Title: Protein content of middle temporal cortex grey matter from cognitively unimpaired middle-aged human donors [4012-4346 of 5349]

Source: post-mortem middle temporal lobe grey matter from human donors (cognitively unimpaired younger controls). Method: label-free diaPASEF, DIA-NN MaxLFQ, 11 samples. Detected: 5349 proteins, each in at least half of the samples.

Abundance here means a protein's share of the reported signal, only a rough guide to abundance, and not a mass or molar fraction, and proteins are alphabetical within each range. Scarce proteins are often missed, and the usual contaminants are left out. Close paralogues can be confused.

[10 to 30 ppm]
AAMP (Angio-associated migratory cell protein); ABCA5 (Cholesterol transporter ABCA5); ABCG2 (Broad substrate specificity ATP-binding cassette transporter ABCG2); ABL2 (Tyrosine-protein kinase ABL2); ADCY8 (Adenylate cyclase type 8); ADGRL2 (Adhesion G protein-coupled receptor L2); AGO2 (Protein argonaute-2); AKTIP (AKT-interacting protein); ALG11 (GDP-Man:Man(3)GlcNAc(2)-PP-Dol alpha-1,2-mannosyltransferase); ALYREF (THO complex subunit 4); ANKIB1 (Ankyrin repeat and IBR domain-containing protein 1); ANKRD34A (Ankyrin repeat domain-containing protein 34A); ANTXR1 (Anthrax toxin receptor 1); AP3S2 (AP-3 complex subunit sigma-2); APLP2 (Amyloid beta precursor like protein 2); ARAP2 (Arf-GAP with Rho-GAP domain, ANK repeat and PH domain-containing protein 2); ARHGEF17 (Rho guanine nucleotide exchange factor 17); ARL10 (ADP-ribosylation factor-like protein 10); ARRB2 (Beta-arrestin-2); ASB1 (Ankyrin repeat and SOCS box protein 1); ASB6 (Ankyrin repeat and SOCS box protein 6); B3GAT3 (Galactosylgalactosylxylosylprotein 3-beta-glucuronosyltransferase 3); BABAM1 (BRISC and BRCA1-A complex member 1); BAG2 (BAG family molecular chaperone regulator 2); BANF1 (Barrier-to-autointegration factor); BEGAIN (Brain-enriched guanylate kinase-associated protein); BICD2 (Protein bicaudal D homolog 2); BLOC1S1 (Biogenesis of lysosome-related organelles complex 1 subunit 1).
BLTP3A (Bridge-like lipid transfer protein family member 3A); BNIP3L (BCL2/adenovirus E1B 19 kDa protein-interacting protein 3-like); BPGM (Bisphosphoglycerate mutase); C17orf75 (Protein Njmu-R1); C1orf43 (Protein C1orf43); CACNA1A (Voltage-dependent P/Q-type calcium channel subunit alpha-1A); CACNA1B (Voltage-dependent N-type calcium channel subunit alpha-1B); CACNB1 (Voltage-dependent L-type calcium channel subunit beta-1); CAPN7 (Calpain-7); CAPS (Calcyphosin); CARMIL1 (F-actin-uncapping protein LRRC16A); CDC16 (Cell division cycle protein 16 homolog); CDH18 (Cadherin-18); CDH9 (Cadherin-9); CDK17 (Cyclin-dependent kinase 17); CENPV (Centromere protein V); CFAP20 (Cilia- and flagella-associated protein 20); CFAP410 (Cilia- and flagella-associated protein 410); CHD4 (Chromodomain-helicase-DNA-binding protein 4); CHMP4A (Charged multivesicular body protein 4a); CHTOP (Chromatin target of PRMT1 protein); CLPP (ATP-dependent Clp protease proteolytic subunit, mitochondrial); CLPX (ATP-dependent clpX-like chaperone, mitochondrial); CLSTN3 (Calsyntenin-3); CNNM3 (Metal transporter CNNM3); CNTN5 (Contactin-5); CNTNAP3B (Contactin-associated protein-like 3B); COG6 (Conserved oligomeric Golgi complex subunit 6).
COG7 (Conserved oligomeric Golgi complex subunit 7); COL14A1 (Collagen alpha-1(XIV) chain); COMMD3 (COMM domain-containing protein 3); COX20 (Cytochrome c oxidase assembly protein COX20, mitochondrial); CPNE2 (Copine-2); CPNE9 (Copine-9); CPSF3 (Cleavage and polyadenylation specificity factor subunit 3); CRABP1 (Cellular retinoic acid-binding protein 1); CTBP2 (C-terminal-binding protein 2); CYBB (NADPH oxidase 2); CYP4X1 (Cytochrome P450 4X1); CZIB (CXXC motif containing zinc binding protein); DCAF11 (DDB1- and CUL4-associated factor 11); DDX46 (Probable ATP-dependent RNA helicase DDX46); DECR2 (Peroxisomal 2,4-dienoyl-CoA reductase [(3E)-enoyl-CoA-producing]); DENND11 (DENN domain-containing protein 11); DHX36 (ATP-dependent DNA/RNA helicase DHX36); DIP2A (Isoform of Q14689, Disco interacting protein 2 homolog A); DKC1 (H/ACA ribonucleoprotein complex subunit DKC1); DNAJC30 (DnaJ homolog subfamily C member 30, mitochondrial); DPCD (Protein DPCD); DPP8 (Dipeptidyl peptidase 8); DSTYK (Dual serine/threonine and tyrosine protein kinase); DUT (Deoxyuridine 5'-triphosphate nucleotidohydrolase, mitochondrial); DYNC2H1 (Cytoplasmic dynein 2 heavy chain 1); EFL1 (Elongation factor-like GTPase 1); EIF1B (Eukaryotic translation initiation factor 1b); EIF2AK4 (eIF-2-alpha kinase GCN2).
EML1 (Echinoderm microtubule-associated protein-like 1); EML4 (Echinoderm microtubule-associated protein-like 4); EPB41L5 (Band 4.1-like protein 5); EPM2A (Laforin); ERBIN (Erbin); ERI3 (ERI1 exoribonuclease 3); EXD2 (Exonuclease 3'-5' domain-containing protein 2); FAM234B (Protein FAM234B); FAM91A1 (Protein FAM91A1); FBXO21 (F-box only protein 21); FBXO7 (F-box only protein 7); FEZ1 (Fasciculation and elongation protein zeta-1); FNTB (Protein farnesyltransferase subunit beta); FYTTD1 (UAP56-interacting factor); GAB2 (GRB2-associated-binding protein 2); GALM (Galactose mutarotase); GARNL3 (GTPase-activating Rap/Ran-GAP domain-like protein 3); GAS2L1 (GAS2-like protein 1); GDAP2 (Ganglioside-induced differentiation-associated protein 2); GFM2 (Ribosome-releasing factor 2, mitochondrial); GGPS1 (Geranylgeranyl pyrophosphate synthase); GIMAP1 (GTPase IMAP family member 1); GIT2 (ARF GTPase-activating protein GIT2); GJB6 (Gap junction beta-6 protein); GMPR (GMP reductase 1); GOLPH3 (Golgi phosphoprotein 3); GOSR2 (Golgi SNAP receptor complex member 2); GPC4 (Glypican-4).
GPCPD1 (Glycerophosphocholine phosphodiesterase GPCPD1); GRIK3 (Glutamate receptor ionotropic, kainate 3); GRK3 (G protein-coupled receptor kinase 3); GRK6 (G protein-coupled receptor kinase 6); GSPT2 (Eukaryotic peptide chain release factor GTP-binding subunit ERF3B); GUF1 (Translation factor GUF1, mitochondrial); HCLS1 (Hematopoietic lineage cell-specific protein); HDGF (Hepatoma-derived growth factor); HDGFL3 (Hepatoma-derived growth factor-related protein 3); HLCS (Biotin--protein ligase); HMGB2 (High mobility group protein B2); HSD11B1 (11-beta-hydroxysteroid dehydrogenase 1); HSD17B7 (3-keto-steroid reductase/17-beta-hydroxysteroid dehydrogenase 7); IFIT3 (Interferon-induced protein with tetratricopeptide repeats 3); IGF2R (Cation-independent mannose-6-phosphate receptor); IKBKG (NF-kappa-B essential modulator); IMPACT (Protein IMPACT); INPP4B (Inositol polyphosphate 4-phosphatase type II); INPP5F (Phosphatidylinositide phosphatase SAC2); INPPL1 (Phosphatidylinositol 3,4,5-trisphosphate 5-phosphatase 2); IPO13 (Importin-13); ITGA1 (Integrin alpha-1); ITGB4 (Integrin beta-4); ITPKB (Inositol-trisphosphate 3-kinase B); JAGN1 (Protein jagunal homolog 1); JMY (Junction-mediating and -regulatory protein); KCNN3 (Small conductance calcium-activated potassium channel protein 3); KIF3C (Kinesin-like protein KIF3C).
KLHL26 (Kelch-like protein 26); KLHL42 (Kelch-like protein 42); KSR1 (Isoform of Q8IVT5, non-specific serine/threonine protein kinase); KSR2 (Kinase suppressor of Ras 2); LMTK2 (Serine/threonine-protein kinase LMTK2); LONRF2 (LON peptidase N-terminal domain and RING finger protein 2); LPAR1 (Lysophosphatidic acid receptor 1); LPGAT1 (Acyl-CoA:lysophosphatidylglycerol acyltransferase 1); LRP1B (Low-density lipoprotein receptor-related protein 1B); LRRTM1 (Leucine-rich repeat transmembrane neuronal protein 1); LSG1 (Large subunit GTPase 1 homolog); LTF (Lactotransferrin); LYN (Tyrosine-protein kinase Lyn); LYPLA1 (Acyl-protein thioesterase 1); LYRM7 (Complex III assembly factor LYRM7); LZIC (Protein LZIC); LZTS3 (Leucine zipper putative tumor suppressor 3); MACROD2 (ADP-ribose glycohydrolase MACROD2); MAGED4 (Melanoma-associated antigen D4); MCAT (Malonyl-CoA-acyl carrier protein transacylase, mitochondrial); MDGA2 (MAM domain-containing glycosylphosphatidylinositol anchor protein 2); METAP2 (Methionine aminopeptidase 2); METTL13 (eEF1A lysine and N-terminal methyltransferase); METTL26 (Methyltransferase-like 26); MFN1 (Mitofusin-1); MINDY3 (Ubiquitin carboxyl-terminal hydrolase MINDY-3); MIX23 (Protein MIX23); MKRN2 (E3 ubiquitin-protein ligase makorin-2).
MLIP (Muscular LMNA-interacting protein); MMGT1 (ER membrane protein complex subunit 5); MRI1 (Methylthioribose-1-phosphate isomerase); MRPL11 (Large ribosomal subunit protein uL11m); MRPL28 (Large ribosomal subunit protein bL28m); MRPL40 (Large ribosomal subunit protein mL40); MRPL43 (Large ribosomal subunit protein mL43); MRPL47 (Large ribosomal subunit protein uL29m); MRPL55 (Large ribosomal subunit protein mL55); MRPS24 (Small ribosomal subunit protein uS3m); MRPS30 (Large ribosomal subunit protein mL65); MTA2 (Metastasis-associated protein MTA2); MTARC1 (Mitochondrial amidoxime-reducing component 1); MTFP1 (Mitochondrial fission process protein 1); MTHFR (Methylenetetrahydrofolate reductase (NADPH)); MTMR6 (Phosphatidylinositol-3,5-bisphosphate 3-phosphatase MTMR6); MX1 (Interferon-induced GTP-binding protein Mx1); MYG1 (MYG1 exonuclease); NAA50 (N-alpha-acetyltransferase 50); NAA80 (N-alpha-acetyltransferase 80); NACAD (NAC-alpha domain-containing protein 1); NAPRT (Nicotinate phosphoribosyltransferase); NEDD8 (Ubiquitin-like protein NEDD8); NEK9 (Serine/threonine-protein kinase Nek9); NENF (Neudesin); NEU3 (Sialidase-3); NGLY1 (Peptide-N(4)-(N-acetyl-beta-glucosaminyl)asparagine amidase); NHERF2 (Na(+)/H(+) exchange regulatory cofactor NHE-RF2).
NHP2 (H/ACA ribonucleoprotein complex subunit 2); NIBAN2 (Protein Niban 2); NME7 (Nucleoside diphosphate kinase homolog 7); NOLC1 (Nucleolar and coiled-body phosphoprotein 1); NPEPL1 (Probable aminopeptidase NPEPL1); NRP1 (Neuropilin-1); NT5C3A (Cytosolic 5'-nucleotidase 3A); NT5C3B (7-methylguanosine phosphate-specific 5'-nucleotidase); NTNG1 (Netrin-G1); NUDT16L1 (Tudor-interacting repair regulator protein); NUP155 (Nuclear pore complex protein Nup155); NUP210 (Nuclear pore membrane glycoprotein 210); NUP98 (Nuclear pore complex protein Nup98-Nup96); NYAP1 (Neuronal tyrosine-phosphorylated phosphoinositide-3-kinase adapter 1); NYAP2 (Neuronal tyrosine-phosphorylated phosphoinositide-3-kinase adapter 2); OCIAD2 (OCIA domain-containing protein 2); OSBPL3 (Oxysterol-binding protein-related protein 3); OXA1L (Isoform of Q15070, OXA1L mitochondrial inner membrane protein); PCDH17 (Protocadherin-17); PCM1 (Pericentriolar material 1 protein); PDCL (Phosducin-like protein); PDXDC1 (Pyridoxal-dependent decarboxylase domain-containing protein 1); PDZD11 (PDZ domain-containing protein 11); PDZD4 (PDZ domain-containing protein 4); PDZD8 (PDZ domain-containing protein 8); PELP1 (Proline-, glutamic acid- and leucine-rich protein 1); PEX16 (Peroxisomal membrane protein PEX16); PHACTR3 (Phosphatase and actin regulator 3).
PHKA2 (Phosphorylase b kinase regulatory subunit alpha, liver isoform); PHYHD1 (Phytanoyl-CoA dioxygenase domain-containing protein 1); PMM2 (Phosphomannomutase 2); POGLUT1 (Protein O-glucosyltransferase 1); POLR2B (DNA-directed RNA polymerase II subunit RPB2); PPIL4 (Peptidyl-prolyl cis-trans isomerase-like 4); PPIP5K1 (Inositol hexakisphosphate and diphosphoinositol-pentakisphosphate kinase 1); PPP1R14A (Protein phosphatase 1 regulatory subunit 14A); PPP1R16B (Protein phosphatase 1 regulatory inhibitor subunit 16B); PPP4C (Serine/threonine-protein phosphatase 4 catalytic subunit); PPP6R1 (Serine/threonine-protein phosphatase 6 regulatory subunit 1); PPP6R3 (Serine/threonine-protein phosphatase 6 regulatory subunit 3); PPTC7 (Protein phosphatase PTC7 homolog); PRKG2 (cGMP-dependent protein kinase 2); PRPF3 (U4/U6 small nuclear ribonucleoprotein Prp3); PRPS2 (Ribose-phosphate pyrophosphokinase 2); PUS1 (Pseudouridylate synthase 1 homolog); PVR (Poliovirus receptor); PXK (PX domain-containing protein kinase-like protein); PYCR2 (Pyrroline-5-carboxylate reductase 2); QPRT (Nicotinate-nucleotide pyrophosphorylase [carboxylating]); QRSL1 (Glutamyl-tRNA(Gln) amidotransferase subunit A, mitochondrial); R3HDM2 (Isoform of Q9Y2K5, R3H domain containing 2); RAB13 (Ras-related protein Rab-13); RAB28 (Ras-related protein Rab-28); RAB29 (Ras-related protein Rab-7L1); RAB9B (Ras-related protein Rab-9B); RABGAP1L (Isoform of Q5R372, RAB GTPase activating protein 1 like).
RBBP7 (Histone-binding protein RBBP7); RBM10 (RNA-binding protein 10); RBM12B (RNA-binding protein 12B); RBM3 (RNA-binding protein 3); RBP1 (Isoform of P09455, Retinol binding protein 1); ROBO2 (Isoform of Q9HCK4, Roundabout guidance receptor 2); RPA3 (Replication protein A 14 kDa subunit); RPRD1B (Regulation of nuclear pre-mRNA domain-containing protein 1B); RUFY1 (RUN and FYVE domain-containing protein 1); RWDD1 (RWD domain-containing protein 1); SART1 (U4/U6.U5 tri-snRNP-associated protein 1); SCAF4 (SR-related and CTD-associated factor 4); SCIN (Scinderin); SELENOO (Protein adenylyltransferase SelO, mitochondrial); SELENOW (Selenoprotein W); SENP8 (Sentrin-specific protease 8); SEPHS1 (Selenide, water dikinase 1); SERBP1 (SERPINE1 mRNA-binding protein 1); SF1 (Splicing factor 1); SGCD (Delta-sarcoglycan); SH2B1 (SH2B adapter protein 1); SH2D3C (SH2 domain-containing protein 3C); SH3BP5L (SH3 domain-binding protein 5-like); SHOC2 (Leucine-rich repeat protein SHOC-2); SLC12A9 (Solute carrier family 12 member 9); SLC1A1 (Excitatory amino acid transporter 3); SLC7A1 (High affinity cationic amino acid transporter 1); SMC3 (Structural maintenance of chromosomes protein 3).
SMG1 (Serine/threonine-protein kinase SMG1); SNAP47 (Synaptosomal-associated protein 47); SNRNP40 (U5 small nuclear ribonucleoprotein 40 kDa protein); SNRPGP15 (Putative small nuclear ribonucleoprotein G-like protein 15); SORBS3 (Vinexin); SSH3 (Protein phosphatase Slingshot homolog 3); ST8SIA3 (Alpha-N-acetylneuraminate alpha-2,8-sialyltransferase ST8SIA3); STARD7 (StAR-related lipid transfer protein 7, mitochondrial); STAT2 (Signal transducer and activator of transcription 2); STK4 (Serine/threonine-protein kinase 4); STON2 (Isoform of Q8WXE9, Stonin-2); STX2 (Syntaxin-2); SYTL2 (Isoform of Q9HCH5, Synaptotagmin like 2); TAOK3 (Serine/threonine-protein kinase TAO3); TARS2 (Threonine--tRNA ligase, mitochondrial); TBC1D1 (Isoform of Q86TI0, TBC1 domain family member 1); TBL2 (Transducin beta-like protein 2); TCF25 (Ribosome quality control complex subunit TCF25); TENM2 (Teneurin-2); TENM3 (Teneurin-3); TIGAR (Fructose-2,6-bisphosphatase TIGAR); TIMM17B (Mitochondrial import inner membrane translocase subunit Tim17-B); TLE5 (TLE family member 5); TMCC1 (Transmembrane and coiled-coil domains protein 1); TMED5 (Transmembrane emp24 domain-containing protein 5); TMEM181 (Transmembrane protein 181); TMUB1 (Transmembrane and ubiquitin-like domain-containing protein 1); TNC (Tenascin).
TPBG (Trophoblast glycoprotein); TPRKB (EKC/KEOPS complex subunit TPRKB); TSPYL4 (Testis-specific Y-encoded-like protein 4); TTBK1 (Tau-tubulin kinase 1); TTC5 (Tetratricopeptide repeat protein 5); TTL (Tubulin--tyrosine ligase); TTYH2 (Protein tweety homolog 2); TUBGCP2 (Gamma-tubulin complex component 2); TYRO3 (Tyrosine-protein kinase receptor TYRO3); UAP1L1 (UDP-N-acetylhexosamine pyrophosphorylase-like protein 1); UBASH3B (Ubiquitin-associated and SH3 domain-containing protein B); UBP1 (Upstream-binding protein 1); UROD (Uroporphyrinogen decarboxylase); USE1 (Vesicle transport protein USE1); USP12 (Ubiquitin carboxyl-terminal hydrolase 12); USP19 (Ubiquitin carboxyl-terminal hydrolase 19); VPS9D1 (VPS9 domain-containing protein 1); VWA1 (von Willebrand factor A domain-containing protein 1); WASH3P (Putative WAS protein family homolog 3); WASHC3 (WASH complex subunit 3); WDR18 (WD repeat-containing protein 18); WWOX (WW domain-containing oxidoreductase); XPO4 (Exportin-4); YLPM1 (YLP motif-containing protein 1); ZNF638 (Zinc finger protein 638); ZNRD2 (Protein ZNRD2); ZRANB2 (Zinc finger Ran-binding domain-containing protein 2).